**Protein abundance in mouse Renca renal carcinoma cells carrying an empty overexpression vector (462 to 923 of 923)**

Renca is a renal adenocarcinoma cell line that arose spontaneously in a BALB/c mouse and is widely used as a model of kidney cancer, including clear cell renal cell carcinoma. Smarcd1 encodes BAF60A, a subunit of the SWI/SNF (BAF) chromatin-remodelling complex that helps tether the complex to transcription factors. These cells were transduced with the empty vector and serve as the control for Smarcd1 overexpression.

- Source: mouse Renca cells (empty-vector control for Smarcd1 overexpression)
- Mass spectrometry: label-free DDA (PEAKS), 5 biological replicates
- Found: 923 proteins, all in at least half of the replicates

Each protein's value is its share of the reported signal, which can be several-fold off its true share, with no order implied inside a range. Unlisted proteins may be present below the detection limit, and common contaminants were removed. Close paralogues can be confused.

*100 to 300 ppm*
GTP-binding nuclear protein Ran (1700009N14Rik); 3-ketoacyl-CoA thiolase A, peroxisomal (Acaa1a); Aldo-keto reductase family 1 member A1 (Akr1a1); Aldehyde dehydrogenase, dimeric NADP-preferring (Aldh3a1); Acidic leucine-rich nuclear phosphoprotein 32 family member (Anp32e); cAMP-regulated phosphoprotein 19 (Arpp19); BH3-interacting domain death agonist (Bid); BolA-like protein 1 (Bola1); Calnexin (Canx); Coiled-coil-helix-coiled-coil-helix domain-containing protein 2 (Chchd2); Cytoskeleton-associated protein 4 (Ckap4); COP9 signalosome complex subunit 8 (Cops8); DnaJ homolog subfamily A member 1 (Dnaja1); DnaJ homolog subfamily A member 3, mitochondrial (Dnaja3).
Eukaryotic translation initiation factor 1 (Eif1); Rab GDP dissociation inhibitor beta (Gdi2); Glutathione S-transferase P 2 (Gstp2); Heterogeneous nuclear ribonucleoprotein R (Hnrnpr); 17beta-hydroxysteroid dehydrogenase type 10/short chain L-3-hydroxyacyl-CoA dehydrogenase (Hsd17b10); LIM and senescent cell antigen-like-containing domain protein 1 (Lims1); MAP7 domain containing 1 (Map7d1); Polyadenylate-binding protein (Pabpc4); Polyadenylate-binding protein-interacting protein 2 (Paip2); Serine/threonine-protein kinase PAK 2 (Pak2); Protein-L-isoaspartate O-methyltransferase (Pcmt1); D-3-phosphoglycerate dehydrogenase (Phgdh); Protein phosphatase 1 regulatory subunit 7 (Ppp1r7); Thioredoxin-dependent peroxide reductase, mitochondrial (Prdx3).
Protein PRRC2A (Prrc2a); 26S proteasome regulatory subunit 8 (Psmc5); Peptidyl-tRNA hydrolase 2, mitochondrial (Ptrh2); Ras-related protein Ral-B (Ralb); RAS-related protein 1a (Rap1a); RNA binding motif, single stranded interacting protein 1 (Rbms1); RNA binding motif protein, X-linked-like-1 (Rbmxl1); Reticulocalbin-1 (Rcn1); Reproductive homeobox 5 (Rhox5); GTP-binding protein SAR1a (Sar1a); Splicing factor 3A subunit 1 (Sf3a1); SH3 domain-containing kinase-binding protein 1 (Sh3kbp1); Small acidic protein (Smap); Synaptosomal-associated protein 29 (Snap29).
Small nuclear ribonucleoprotein Sm D2 (Snrpd2); Serine/arginine-rich splicing factor 6 (Srsf6); Translocon-associated protein subunit alpha (Ssr1); Testin (Tes); Mitochondrial import inner membrane translocase subunit Tim8 A (Timm8a1); Transketolase (Tkt); Talin-1 (Tln1); Transformer-2 protein homolog beta (Tra2b); Tubulin beta-6 chain (Tubb6); Thioredoxin, mitochondrial (Txn2); Ubiquitin-conjugating enzyme E2 N (Ube2n); WW domain-binding protein 11 (Wbp11); Transcriptional coactivator YAP1 (Yap1); Zinc finger CCCH domain-containing protein 15 (Zc3h15).

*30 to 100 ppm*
#CONTAM#H-INV:HIT000016045; Abl interactor 1 (Abi1); 3-ketoacyl-CoA thiolase B, peroxisomal (Acaa1b); Apoptotic chromatin condensation inducer 1 (Acin1); Acylphosphatase (Acyp1); GTP:AMP phosphotransferase AK3, mitochondrial (Ak3); A-kinase anchor protein 8 (Akap8); Aldo-keto reductase family 1 member B1 (Akr1b1); Aldose reductase-related protein 2 (Akr1b8); Annexin A3 (Anxa3); Adenine phosphoribosyltransferase (Aprt); Arkadia (RNF111) N-terminal like PKA signaling regulator 2N (Ark2n); Actin-related protein 2/3 complex subunit 5-like protein (Arpc5l); Arylsulfatase B (Arsb); Acid ceramidase (Asah1); V-type proton ATPase subunit F (Atp6v1f); Brain-specific angiogenesis inhibitor 1-associated protein 2 (Baiap2); Pre-mRNA-splicing factor SPF27 (Bcas2); Adenylyl cyclase-associated protein 1 (Cap1); Calpain small subunit 1 (Capns1); F-actin-capping protein subunit alpha-2 (Capza2); Carbonyl reductase [NADPH] 3 (Cbr3); Coiled-coil domain-containing protein 184 (Ccdc184); T-complex protein 1 subunit delta (Cct4); T-complex protein 1 subunit theta (Cct8); CD2 antigen cytoplasmic tail-binding protein 2 (Cd2bp2); Centrin 2 (Cetn2); Craniofacial development protein 1 (Cfdp1); Cofilin-2 (Cfl2).
MICOS complex subunit Mic19 (Chchd3); Calcineurin B homologous protein 1 (Chp1); Anamorsin (Ciapin1); Clathrin interactor 1 (Clint1); Methylosome subunit pICln (Clns1a); Clathrin light chain B (Cltb); Protein canopy homolog 3 (Cnpy3); Canopy FGF signaling regulator 4 (Cnpy4); Cobl-like 1 (Cobll1); Crk-like protein (Crkl); Spliceosome-associated protein CWC15 homolog (Cwc15); Cytochrome b5 (Cyb5a); Cytochrome c, somatic (Cycs); Disabled 2, mitogen-responsive phosphoprotein (Dab2); DAZ associated protein 1 (Dazap1); Drebrin (Dbn1); Dihydrolipoyllysine-residue acetyltransferase component of pyruvate dehydrogenase complex, mitochondrial (Dlat); Deoxyhypusine hydroxylase (Dohh); Protein Dr1 (Dr1); Probable rRNA-processing protein EBP2 (Ebna1bp2); Eukaryotic translation initiation factor 2 subunit 2 (Eif2s2); Eukaryotic translation initiation factor 3 subunit I (Eif3i); Eukaryotic initiation factor 4A-I (Eif4a1); Eukaryotic translation initiation factor 5 (Eif5); ENAH actin regulator (Enah); Enhancer of rudimentary homolog (Erh); S-formylglutathione hydrolase (Esd); Persulfide dioxygenase ETHE1, mitochondrial (Ethe1); Fumarate hydratase 1 (Fh1).
Mitochondrial fission 1 protein (Fis1); Ferritin (Ftl1); Ferritin light chain 2 (Ftl2); FYN-binding protein 1 (Fyb1); Lysosomal alpha-glucosidase (Gaa); N-acetylgalactosamine-6-sulfatase (Galns); GRB10 interacting GYF protein 2 (Gigyf2); Beta-galactosidase (Glb1); Lactoylglutathione lyase (Glo1); Glutaredoxin-1 (Glrx); Glutaredoxin-3 (Glrx3); Predicted gene 20521 (Gm20521); Predicted gene, 38431 (Gm38431); Small ribosomal subunit protein eS10 (Gm49804); Golgi reassembly stacking protein 2 (Gorasp2); Protein C10 (Grcc10); G-rich sequence factor 1 (Grsf1); Eukaryotic peptide chain release factor GTP-binding subunit ERF3A (Gspt1); guanylate kinase (Guk1); Histocompatibility 2, D region locus 1 (H2-D1); H-2 class I histocompatibility antigen, Q10 alpha chain (H2-Q10); Hydroxyacylglutathione hydrolase, mitochondrial (Hagh); Host cell factor 1 (Hcfc1); Heterogeneous nuclear ribonucleoprotein A0 (Hnrnpa0); Heterogeneous nuclear ribonucleoprotein D (Hnrnpd); Heterogeneous nuclear ribonucleoprotein U-like protein 2 (Hnrnpul2); Heat shock factor-binding protein 1 (Hsbp1); Heat shock 105kDa/110kDa protein 1 (Hsph1); HtrA serine peptidase 2 (Htra2).
Gamma-interferon-inducible lysosomal thiol reductase (Ifi30); Interferon-induced 35 kDa protein homolog (Ifi35); Protein Red (Ik); Iron-sulfur cluster assembly 2 homolog, mitochondrial (Isca2); Kinectin 1 (Ktn1); Lamin-B1 (Lmnb1); Leucine rich repeat containing 47 (Lrrc47); Leucine-rich repeat-containing protein 59 (Lrrc59); Leucine-rich repeat flightless-interacting protein 2 (Lrrfip2); Protein LSM12 (Lsm12); U6 snRNA-associated Sm-like protein LSm5 (Lsm5); U6 snRNA-associated Sm-like protein LSm8 (Lsm8); Methionine adenosyltransferase 2 subunit beta (Mat2b); Mapk-regulated corepressor-interacting protein 1 (Mcrip1); Matrix metalloproteinase-14 (Mmp14); MORF4 family-associated protein 1 (Mrfap1); Large ribosomal subunit protein uL1m (Mrpl1); Large ribosomal subunit protein mL41 (Mrpl41); Large ribosomal subunit protein mL49 (Mrpl49); Large ribosomal subunit protein mL50 (Mrpl50); RNA-binding protein Musashi homolog 2 (Msi2); Bifunctional methylenetetrahydrofolate dehydrogenase/cyclohydrolase, mitochondrial (Mthfd2); NADH dehydrogenase [ubiquinone] iron-sulfur protein 6, mitochondrial (Ndufs6); Neural precursor cell expressed, developmentally down-regulated 4 (Nedd4); Negative elongation factor E (Nelfe); H/ACA ribonucleoprotein complex subunit 2 (Nhp2); MKI67 FHA domain-interacting nucleolar phosphoprotein (Nifk); Nucleolar protein 16 (Nop16); Cytosolic Fe-S cluster assembly factor NUBP1 (Nubp1).
NudC domain-containing protein 2 (Nudcd2); Nucleoporin NUP35 (Nup35); Nuclear pore glycoprotein p62 (Nup62); Nuclear pore complex protein Nup98-Nup96 (Nup98); Obg-like ATPase 1 (Ola1); Succinyl-CoA:3-ketoacid coenzyme A transferase 1, mitochondrial (Oxct1); Oxidation resistance protein 1 (Oxr1); Prolyl 4-hydroxylase subunit alpha-1 (P4ha1); non-specific serine/threonine protein kinase (Pak1); Serine/threonine-protein kinase PAK 3 (Pak3); Poly(rC) binding protein 2 (Pcbp2); Choline-phosphate cytidylyltransferase A (Pcyt1a); Programmed cell death protein 6 (Pdcd6); Peflin (Pef1); Prefoldin subunit 4 (Pfdn4); Phosphorylated adapter RNA export protein (Phax); Peptidyl-prolyl cis-trans isomerase (Pin1rt1); Pirin (Pir); Proteasome maturation protein (Pomp); Peptidyl-prolyl cis-trans isomerase B (Ppib); Peptidyl-prolyl cis-trans isomerase C (Ppic); Protein phosphatase 1G (Ppm1g); Protein phosphatase 1 regulatory subunit 12A (Ppp1r12a); Protein phosphatase 1 regulatory subunit 14B (Ppp1r14b); Phostensin (Ppp1r18); Protein phosphatase inhibitor 2 (Ppp1r2); cAMP-dependent protein kinase type I-alpha regulatory subunit (Prkar1a); Protein PRRC2B (Prrc2b); Proline-rich coiled-coil 2C (Prrc2c).
Proteasome subunit alpha type-1 (Psma1); Proteasome subunit alpha type (Psma7); 26S proteasome regulatory subunit 10B (Psmc6); Proteasome activator complex subunit 1 (Psme1); Prostaglandin E synthase 3 (Ptges3); Transcriptional regulator protein Pur-beta (Purb); Paxillin (Pxn); Partner of Y14 and mago (Pym1); RAB11A, member RAS oncogene family (Rab11a); RAB11B, member RAS oncogene family (Rab11b); RAB11 family interacting protein 5 (class I) (Rab11fip5); GTP-binding nuclear protein Ran, testis-specific isoform (Rasl2-9); Ribonucleoprotein PTB-binding 1 (Raver1); RNA binding protein fox-1 homolog 2 (Rbfox2); Radixin (Rdx); Oligoribonuclease, mitochondrial (Rexo2); 2-iminobutanoate/2-iminopropanoate deaminase (Rida); E3 ubiquitin-protein ligase RNF181 (Rnf181); Replication protein A 14 kDa subunit (Rpa3); Large ribosomal subunit protein uL5 (Rpl11); Ribosomal protein L19 (Rpl19); Ribosomal protein eL22-like 1 (Rpl22l1); Large ribosomal subunit protein eL24 (Rpl24); Large ribosomal subunit protein eL30 (Rpl30); Large ribosomal subunit protein uL10 (Rplp0); Small ribosomal subunit protein uS5 (Rps2); 40S ribosomal protein S4 (Rps4l); Small ribosomal subunit protein eS4 (Rps4x); Small ribosomal subunit protein uS7 (Rps5).
Ribosome biogenesis regulatory protein homolog (Rrs1); RuvB-like 1 (Ruvbl1); RWD domain-containing protein 4 (Rwdd4); Scaffold attachment factor B (Safb); U4/U6.U5 tri-snRNP-associated protein 1 (Sart1); Short coiled-coil protein (Scoc); Stromal cell derived factor 2 (Sdf2); Stromal cell-derived factor 2-like protein 1 (Sdf2l1); Succinate dehydrogenase [ubiquinone] iron-sulfur subunit, mitochondrial (Sdhb); Septin-2 (Septin2); Septin-9 (Septin9); Serpin B6 (Serpinb6); Small glutamine-rich tetratricopeptide repeat-containing protein alpha (Sgta); Adapter Sh3bgrl (Sh3bgrl); Endophilin-A2 (Sh3gl1); Endophilin-B1 (Sh3glb1); Survival of motor neuron-related-splicing factor 30 (Smndc1); Superoxide dismutase [Mn], mitochondrial (Sod2); Osteopontin (Spp1); Signal recognition particle 9 kDa protein (Srp9); Serine/arginine repetitive matrix 1 (Srrm1); Serrate RNA effector molecule homolog (Srrt); Serine and arginine-rich splicing factor 12 (Srsf12); Serine/arginine-rich splicing factor 9 (Srsf9); sulfiredoxin (Srxn1); Lupus La protein homolog (Ssb); Single-stranded DNA-binding protein (Ssbp1); Staufen double-stranded RNA binding protein 1 (Stau1); Stomatin-like protein 2, mitochondrial (Stoml2).
Serine-threonine kinase receptor-associated protein (Strap); E3 ubiquitin-protein ligase CHIP (Stub1); Succinate--CoA ligase [ADP/GDP-forming] subunit alpha, mitochondrial (Suclg1); Succinate--CoA ligase [GDP-forming] subunit beta, mitochondrial (Suclg2); Surfeit locus protein 6 (Surf6); Tacc3 protein (Tacc3); Tax1-binding protein 3 (Tax1bp3); Treacle protein (Tcof1); Transcription factor A, mitochondrial (Tfam); Putative mitochondrial import inner membrane translocase subunit Tim8 A-B (Timm8a2); Mitochondrial import inner membrane translocase subunit Tim8 B (Timm8b); Tight junction protein 1 (Tjp1); Lamina-associated polypeptide 2, isoforms alpha/zeta (Tmpo); Toll-interacting protein (Tollip); Nucleoprotein TPR (Tpr); Targeting protein for Xklp2 (Tpx2); Transformer-2 protein homolog alpha (Tra2a); Transcription intermediary factor 1-beta (Trim28); Tubulin beta-2A chain (Tubb2a); Tubulin beta-2B chain (Tubb2b); Splicing factor U2AF 65 kDa subunit (U2af2); SUMO-conjugating enzyme UBC9 (Ube2i); Ubiquitin-conjugating enzyme E2 variant 2 (Ube2v2); Ubiquilin-4 (Ubqln4); Ubiquitin carboxyl-terminal hydrolase 5 (Usp5); U3 small nucleolar RNA-associated protein 14 homolog A (Utp14a); Voltage-dependent anion-selective channel protein 2 (Vdac2); 14-3-3 protein beta/alpha (Ywhab); 14-3-3 protein gamma (Ywhag).
BUB3-interacting and GLEBS motif-containing protein ZNF207 (Znf207).

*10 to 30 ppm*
RIKEN cDNA 2410004B18 gene (2410004B18Rik); Costars family protein ABRACL (Abracl); Acyl-CoA thioesterase 7 (Acot7); AH receptor-interacting protein (Aip); AKT1 substrate 1 (proline-rich) (Akt1s1); Acidic leucine-rich nuclear phosphoprotein 32 family member B (Anp32b); Annexin A11 (Anxa11); Rho GDP-dissociation inhibitor 2 (Arhgdib); Cyclic AMP-dependent transcription factor ATF-7 (Atf7); Cell death regulator Aven (Aven); F-actin-capping protein subunit beta (Capzb); Chromobox protein homolog 1 (Cbx1); Coiled-coil domain-containing protein 6 (Ccdc6); T-complex protein 1 subunit gamma (Cct3); Cell division cycle 5-like protein (Cdc5l); Cell division cycle 5 like, retrotransposed 1 (Cdc5lrt1); Cell division cycle 5 like, retrotransposed 5 (Cdc5lrt6); Cell division cycle 5 like, retrotransposed 10 (Cdc5lrt7); Coiled-coil-helix-coiled-coil-helix domain containing 6 (Chchd6); Cholesin (Chlsn); Charged multivesicular body protein 4b (Chmp4b); Chromatin target of PRMT1 (Chtop); CAP-GLY domain containing linker protein 1 (Clip1); Cold shock domain-containing protein E1 (Csde1); Macrophage colony-stimulating factor 1 (Csf1).
RNA helicase (Ddx17); RNA helicase (Ddx23); DnaJ homolog subfamily B member 1 (Dnajb1); DnaJ homolog subfamily B member 4 (Dnajb4); Double PHD fingers 2 (Dpf2); Dr1 associated protein 1 (negative cofactor 2 alpha) (Drap1); Delta(3,5)-Delta(2,4)-dienoyl-CoA isomerase, mitochondrial (Ech1); Elongation factor 1-gamma (Eef1g); Eukaryotic translation initiation factor 1A, X-chromosomal (Eif1ax); Eukaryotic translation initiation factor 1B (Eif1b); Eukaryotic translation initiation factor 3 subunit A (Eif3a); Eukaryotic initiation factor 4A-II (Eif4a2); Epsin 2 (Epn2); FAS-associated death domain protein (Fadd); Protein FAM136A (Fam136a); Protein FAM50A (Fam50a); Protein FAM50B (Fam50b); rRNA 2'-O-methyltransferase fibrillarin (Fbl); Fibronectin (Fn1); Glucose-6-phosphate 1-dehydrogenase X (G6pdx); Galactokinase (Galk1); GATA zinc finger domain containing 2A (Gatad2a); Glucose-induced degradation protein 8 homolog (Gid8); Glyoxalase domain-containing protein 4 (Glod4); Predicted gene, 48551 (Gm48551).
Glia maturation factor beta (Gmfb); Guanine nucleotide-binding protein-like 3 (Gnl3); Glucose-6-phosphate isomerase (Gpi); Glutamate-rich WD repeat-containing protein 1 (Grwd1); Histone H2A (H2ac1); Histone H2B type 1-H (H2bc9); Trifunctional enzyme subunit alpha, mitochondrial (Hadha); Hippocalcin-like protein 1 (Hpcal1); Heat shock 70 kDa protein 1B (Hspa1b); MICOS complex subunit MIC60 (Immt); Inosine-5'-monophosphate dehydrogenase 2 (Impdh2); Ras GTPase-activating-like protein IQGAP1 (Iqgap1); Interferon regulatory factor 2-binding protein 2 (Irf2bp2); Probable E3 ubiquitin-protein ligase IRF2BPL (Irf2bpl); Importin subunit beta-1 (Kpnb1); La-related protein 1 (Larp1); La-related protein 4B (Larp4b); Putative RNA-binding protein Luc7-like 1 (Luc7l); Luc7-like protein 3 (Luc7l3); Ly1 antibody reactive clone (Lyar); Mannosidase 2, alpha B2 (Man2b2); Microtubule-associated protein RP/EB family member 1 (Mapre1); S-adenosylmethionine synthase isoform type-2 (Mat2a); Methyl-CpG-binding domain protein 3 (Mbd3); Muscleblind like splicing regulator 1 (Mbnl1).
Male-enhanced antigen 1 (Mea1); CDK-activating kinase assembly factor MAT1 (Mnat1); Large ribosomal subunit protein bL27m (Mrpl27); Small ribosomal subunit protein mS22 (Mrps22); Myosin, heavy polypeptide 10, non-muscle (Myh10); Gamma-soluble NSF attachment protein (Napg); NADH dehydrogenase [ubiquinone] iron-sulfur protein 5 (Ndufs5); Nucleoplasmin-3 (Npm3); Nuclear pore complex protein Nup153 (Nup153); MLV-related proviral Env polyprotein (P10404); RNA polymerase II-associated factor 1 homolog (Paf1); Platelet-activating factor acetylhydrolase IB subunit alpha1 (Pafah1b3); Poly(rC) binding protein 3 (Pcbp3); Choline-phosphate cytidylyltransferase B (Pcyt1b); Pyruvate dehydrogenase protein X component, mitochondrial (Pdhx); PHD finger-like domain-containing protein 5A (Phf5a); Putative phospholipase B-like 2 (Plbd2); Pinin (Pnn); Inorganic pyrophosphatase 2, mitochondrial (Ppa2); Peroxiredoxin-4 (Prdx4); Proteasome subunit alpha type-2 (Psma2); Proteasome subunit alpha type (Psma8); UPF0690 protein C1orf52 homolog (Q9CWU4); UPF0449 protein C19orf25 homolog (Q9D7E4); Uncharacterized protein C11orf98 homolog (Q9D937).
Ras-related protein Rab-1A (Rab1a); Ras-related protein Rab-7a (Rab7); Ras-related protein Rab-7a (Rab7a); Small ribosomal subunit protein RACK1 (Rack1); RAN binding protein 3 (Ranbp3); Histone-binding protein RBBP4 (Rbbp4); RNA-binding protein 14 (Rbm14); RNA-binding protein 8A (Rbm8a); RNA-binding protein 8A (Rbm8a2); RNA binding motif protein, X chromosome (Rbmx); Regulator of chromosome condensation (Rcc1); Large ribosomal subunit protein uL6 (Rpl9); RWD domain-containing protein 1 (Rwdd1); Syntenin-1 (Sdcbp); Succinate dehydrogenase [ubiquinone] flavoprotein subunit, mitochondrial (Sdha); Protein transport protein Sec16A (Sec16a); Septin (Septin7); Splicing factor 3A subunit 3 (Sf3a3); SWI/SNF-related matrix-associated actin-dependent regulator of chromatin subfamily E member 1 (Smarce1); U2 small nuclear ribonucleoprotein A' (Snrpa1); Small nuclear ribonucleoprotein Sm D3 (Snrpd3); Sorting nexin-1 (Snx1); Signal recognition particle 14 kDa protein (Srp14); Inactive C-alpha-formylglycine-generating enzyme 2 (Sumf2); Transaldolase (Taldo1).
Transcription elongation regulator 1 (Tcerg1); T-complex protein 1 subunit alpha (Tcp1); Mitochondrial import inner membrane translocase subunit Tim9 (Timm9); Transmembrane emp24 domain-containing protein 9 (Tmed9); Target of myb1-like 2 (chicken) (Tom1l2); Tropomyosin alpha-1 chain (Tpm1); TP53-regulated inhibitor of apoptosis 1 (Triap1); Tubulin alpha-4A chain (Tuba4a); Thioredoxin reductase 1, cytoplasmic (Txnrd1); Mitochondrial nucleoid factor 1 (Uqcc2); URI1, prefoldin-like chaperone (Uri1); Synaptic vesicle membrane protein VAT-1 homolog (Vat1); Vacuolar protein sorting-associated protein 4B (Vps4b); WASH complex subunit 2 (Washc2); Pre-mRNA-splicing regulator WTAP (Wtap); 14-3-3 protein eta (Ywhah); Zinc finger CCCH-type containing 18 (Zc3h18); Outer kinetochore KNL1 complex subunit ZWINT (Zwint).

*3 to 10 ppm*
Alanine--tRNA ligase, cytoplasmic (Aars1); Actin-related protein 3 (Actr3); Actin-related protein 2/3 complex subunit 3 (Arpc3); Bifunctional purine biosynthesis protein ATIC (Atic); Bromodomain containing 7 (Brd7); Basigin (Bsg); Caveolae-associated protein 2 (Cavin2); T-complex protein 1 subunit eta (Cct7); Cingulin-like protein 1 (Cgnl1); Clathrin heavy chain 1 (Cltc); Cleavage and polyadenylation specificity factor subunit 6 (Cpsf6); Predicted gene, 28047 (Gm28047); GMP synthase [glutamine-hydrolyzing] (Gmps); Eukaryotic peptide chain release factor GTP-binding subunit ERF3B (Gspt2); IWS1, SUPT6 interacting protein (Iws1); Kinesin-1 heavy chain (Kif5b); Kinesin light chain (Klc1); Small kinetochore-associated protein (Knstrn); Nuclear pore complex protein Nup214 (Nup214); Programmed cell death 6-interacting protein (Pdcd6ip); Polypyrimidine tract binding protein 2 (Ptbp2); Pyrroline-5-carboxylate reductase 1, mitochondrial (Pycr1); Pyrroline-5-carboxylate reductase 2 (Pycr2); RRP15-like protein (Rrp15).
Protein S100-A6 (S100a6); Small COPII coat GTPase SAR1B (Sar1b); U2 small nuclear ribonucleoprotein B (Snrpb2); Serine/threonine-protein kinase 24 (Stk24); Talin 2 (Tln2).

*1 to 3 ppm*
RNA helicase (Dhx9).